== Proteins co-immunoprecipitated with the proteasome activator PA200 from bovine testis, compared with an unrelated control antibody ==

PA200, encoded by PSME4, is a large proteasome activator that caps the ends of the 20S core particle and opens its gate. It is especially abundant in testis, where it takes part in the histone turnover of developing sperm. Extracts of bovine testis were immunoprecipitated with an anti-PA200 antibody or with OX8, an unrelated antibody against rat CD8 used as a background control, and the captured proteins were compared.

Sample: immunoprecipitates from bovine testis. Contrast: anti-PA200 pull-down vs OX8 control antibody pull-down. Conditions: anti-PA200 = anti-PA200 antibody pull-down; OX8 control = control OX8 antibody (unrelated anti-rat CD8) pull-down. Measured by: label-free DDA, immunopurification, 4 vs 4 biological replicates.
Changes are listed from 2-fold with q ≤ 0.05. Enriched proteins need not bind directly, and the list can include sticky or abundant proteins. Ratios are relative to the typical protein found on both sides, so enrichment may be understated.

Of 3016 proteins compared, 22 were enriched.

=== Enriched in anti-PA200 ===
gene	protein	factor	replicates agreeing
PSMB10	Proteasome subunit beta type-10	290×	4/4
PSME4	Proteasome activator complex subunit 4	280×	4/4
PSMB8	Proteasome subunit beta type-8	130×	4/4
PSMA7	Proteasome subunit alpha type-7	93×	4/4
PSMA2	Proteasome subunit alpha type-2	69×	4/4
PSMB9	Proteasome subunit beta type-9	69×	4/4
PSMA4	Proteasome subunit alpha type-4	68×	4/4
RAB3IP	RAB3A interacting protein	64×	4/4
PSMA1	Proteasome subunit alpha type-1	56×	4/4
PSMB1	Proteasome subunit beta	54×	4/4
PSMA5	Proteasome subunit alpha type-5	50×	4/4
PSMB4	Proteasome subunit beta type-4	47×	4/4
PSMB2	Proteasome subunit beta type-2	45×	4/4
PSMB5	Proteasome subunit beta type-5	41×	4/4
PSMA6	Proteasome subunit alpha type-6	40×	4/4
PSMA3	Proteasome subunit alpha type-3	34×	4/4
PSMB3	Proteasome subunit beta	32×	4/4
PSMB7	Proteasome subunit beta	20×	4/4
PSMB6	Proteasome subunit beta type-6	20×	4/4
PSMA8	Proteasome subunit alpha type	17×	4/4
LOC283398	Succinate-CoA ligase subunit beta	9.9×	4/4
BCKDHA	2-oxoisovalerate dehydrogenase subunit alpha	2.3×	4/4

Apart from PA200 itself, the enriched proteins are almost entirely 20S core subunits, so PA200 in testis is mainly bound to the proteasome core. The immunoproteasome catalytic subunits β2i (PSMB10), β5i (PSMB8) and β1i (PSMB9) are enriched more strongly than their standard counterparts PSMB7, PSMB5 and PSMB6, which fits preferential binding of PA200 to immunoproteasome-containing cores. Enrichment over a control pull-down reflects how specifically a protein is captured, not its stoichiometry in the complex.